## Oryza sativa PAO Pheophorbide a oxygenase, chloroplastic

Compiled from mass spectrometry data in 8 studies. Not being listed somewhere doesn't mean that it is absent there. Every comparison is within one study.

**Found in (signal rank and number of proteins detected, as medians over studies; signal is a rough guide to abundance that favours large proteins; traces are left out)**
leaf; #1800 of 6800 (6 studies, 240 to 2300)
seed; #2100 of 6000 (1 study)
seedling; #1800 of 4200 (1 study)
shoot; #2800 of 4300 (1 study)
shoot (Oryza sativa with Rhizoctonia solani); #2900 of 4300 (1 study)